Mus musculus B3galt4, Beta-1,3-galactosyltransferase 4

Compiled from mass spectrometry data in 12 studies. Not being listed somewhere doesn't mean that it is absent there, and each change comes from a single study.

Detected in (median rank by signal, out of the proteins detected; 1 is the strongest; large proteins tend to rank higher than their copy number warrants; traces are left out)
- small intestine epithelium  #2800 of 4900 (1 study)
- MIN6 cells  #3800 of 8300 (1 study)
- pancreas  #4400 of 7400 (2 studies, 3900 to 4900)
- stomach  #4700 of 7100 (1 study)
- intestinal epithelial cells  #5100 of 7300 (1 study)

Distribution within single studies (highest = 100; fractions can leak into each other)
- fractions of 4T1 cells: motile vesicles 100, small extracellular vesicles 72, 2800 g pellet 26, blebbisomes 16, down to large extracellular vesicles 7

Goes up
- CD3/CD28 activation for 24 h vs non-stimulated, empty vector, in primary CD4+ T cells from mice transduced with an empty vector: 1.7x (n=4)
- CD3/CD28 activation for 48 h vs non-stimulated, empty vector, in primary CD4+ T cells from mice transduced with an empty vector: 2.1x (n=4)
- wild-type C. rodentium-attached cells (6 dpi) vs uninfected, in EpCAM+ colonic epithelial cells sorted from distal colon of C57BL/6 mice: 1.6x (n=3)
- CRM12 C. rodentium-attached cells (6 dpi) vs uninfected, in EpCAM+ colonic epithelial cells sorted from distal colon of C57BL/6 mice: 1.4x (n=3)
- osmotic stress (sucrose 450 mosm/L, 24 h) vs control medium, both mock transfected, in mouse embryonic fibroblast (MEF) cells: quantified only in mock osmotic (n=5)
- osmotic stress (sucrose 450 mosm/L, 24 h) vs control medium, both Bpgm knockdown, in mouse embryonic fibroblast (MEF) cells: quantified only in siBPGM osmotic (n=5)
- zygotene vs leptotene spermatocytes, in sorted male germ cells from mouse testis: quantified only in Zygotene (n=3)

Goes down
- day 3 vs day 0 of reprogramming, CYLD-deficient, in mouse embryonic fibroblasts and early iPSC colonies during reprogramming with Yamanaka factors: 2.2x (n=3)
- round spermatids vs late diplotene spermatocytes, in sorted male germ cells from mouse testis: 2x (n=3)

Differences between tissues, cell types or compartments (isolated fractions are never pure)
- MoVes vs small EVs, in extracellular vesicles from mouse 4T1 breast cancer cells: 1.5x higher (n=3)
- MoVes vs large EVs, in extracellular vesicles from mouse 4T1 breast cancer cells: 13x higher (n=3)